## Human blood plasma after an 8-hour delay on ice versus immediate processing

Whole blood from the same human donors was either processed into plasma immediately or kept on ice for eight hours first. In both cases the fourteen most abundant plasma proteins were depleted, and the remainder was measured by data-independent acquisition mass spectrometry. The comparison asks how pre-analytical delay alters the measured plasma proteome.

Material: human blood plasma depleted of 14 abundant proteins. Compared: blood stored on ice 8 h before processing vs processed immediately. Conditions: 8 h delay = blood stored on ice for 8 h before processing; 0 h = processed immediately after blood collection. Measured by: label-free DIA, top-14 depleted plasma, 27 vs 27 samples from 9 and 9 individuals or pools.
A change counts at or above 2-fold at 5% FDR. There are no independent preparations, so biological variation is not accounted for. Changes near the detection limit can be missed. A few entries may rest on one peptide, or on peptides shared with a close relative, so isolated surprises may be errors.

Of 914 proteins compared, none was higher and 1 lower in “8 h delay” than in “0 h”.

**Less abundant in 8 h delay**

| gene | description | factor | replicates agreeing |
| --- | --- | --- | --- |
| VWF | von Willebrand factor | 2.2-fold | 27/27 |

Von Willebrand factor is lower after the delay. Chilling whole blood is known to promote binding of von Willebrand factor to platelets, which are then removed with the cells, and this may account for the drop. Each condition's 27 columns are three technical repeats from each of nine individuals.